**Drosophila melanogaster DCTN5-p25 – Dynactin 5, p25 subunit [Q9VJQ6]**

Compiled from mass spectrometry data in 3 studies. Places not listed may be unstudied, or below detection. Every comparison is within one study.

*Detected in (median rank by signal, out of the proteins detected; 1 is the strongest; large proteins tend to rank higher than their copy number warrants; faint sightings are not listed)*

- testis	#3900 of 5700 (1 study)

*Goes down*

- dissected guts of adult female Drosophila melanogaster | P. entomophila infection (16 h) vs uninfected | 1.6× (n=5)
- Drosophila melanogaster prepupae | Lsp2 knockdown vs control | 1.7× (n=6)